## EIF4G2 Eukaryotic translation initiation factor 4 gamma 2, Bos taurus

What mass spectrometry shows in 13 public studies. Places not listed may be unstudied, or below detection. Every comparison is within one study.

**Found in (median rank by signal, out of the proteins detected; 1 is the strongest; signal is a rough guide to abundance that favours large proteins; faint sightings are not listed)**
MDBK cells | rank 250 of 3100 (1 study)
MDBK cells (Bos taurus with Caprine alphaherpesvirus 1) | rank 270 of 3100 (1 study)
cumulus cells | rank 280 of 2100 (1 study)
granulosa cells | rank 730 of 4100 (1 study)
rumen epithelium | rank 660 of 3000 (1 study)
kidney | rank 1100 of 5200 (1 study)
arcuate nucleus | rank 1100 of 4300 (1 study)
submandibular gland | rank 930 of 3100 (1 study)
blastocyst | rank 780 of 2200 (2 studies, 760 to 790)
4-6 cell embryo | rank 760 of 1600 (1 study)
myoblasts | rank 1400 of 4800 (1 study)
8-12 cell embryo | rank 810 of 1600 (1 study)
testis | rank 1600 of 4400 (1 study)
anterior pituitary | rank 1600 of 3800 (1 study)

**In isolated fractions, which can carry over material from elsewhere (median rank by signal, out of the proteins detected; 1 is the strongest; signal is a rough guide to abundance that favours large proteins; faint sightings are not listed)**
lens cortex, insoluble fraction | rank 230 of 1200 (1 study)

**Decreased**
conventional differentiation medium vs undifferentiated myoblasts in myoblast medium [primary bovine myoblast lines derived from skeletal muscle and expanded in culture]: 1.5x (n=2)

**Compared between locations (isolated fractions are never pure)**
outer cortex region 2 vs inner cortex [insoluble fraction of lens cortex fiber cells from bovine lenses]: 3.9x higher (n=4)